**Plasmodium berghei 60S ribosomal protein L7-3, putative (PBANKA_1019400)**

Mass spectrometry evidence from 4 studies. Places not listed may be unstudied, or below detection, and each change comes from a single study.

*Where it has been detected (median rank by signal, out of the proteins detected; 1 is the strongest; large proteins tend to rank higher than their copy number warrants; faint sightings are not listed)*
- schizonts [no. 250 of 1800 (1 study)]
- zygotes [no. 360 of 1200 (1 study)]
- salivary gland (Anopheles gambiae with Plasmodium berghei) [no. 1300 of 3000 (1 study)]

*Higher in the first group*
- salivary glands of adult female Anopheles gambiae mosquitoes | Plasmodium berghei infection vs uninfected | quantified only in P. berghei infected (n=3)

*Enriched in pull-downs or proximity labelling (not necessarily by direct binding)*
- anti-RFP pull-downs from Plasmodium berghei ANKA schizonts | mCherry-PP1c pull-down vs wild-type control pull-down | 4.8x (n=5)